== FGAR ==

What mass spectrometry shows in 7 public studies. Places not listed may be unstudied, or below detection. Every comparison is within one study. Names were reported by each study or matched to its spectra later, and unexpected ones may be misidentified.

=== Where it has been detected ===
• L1 larva (Caenorhabditis elegans)	1 study
• HT-1080 cells (Homo sapiens)	1 study
• UOK262 cells (Homo sapiens)	1 study
• prostate tumor xenograft (Homo sapiens with Mus musculus)	1 study
• liver (Mus musculus)	1 study
• placenta (Mus musculus)	1 study
• cultured cells (Saccharomyces cerevisiae)	1 study

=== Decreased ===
• ML162 (10 µM, 2 h) vs DMSO, in human HT1080 cells: 9.3-fold (n=3)
• ML210 (10 µM, 2 h) vs DMSO, in human HT1080 cells: 2.4-fold (n=3)
• RSL3 (10 µM, 2 h) vs DMSO, in human HT1080 cells: 6.2-fold (n=3)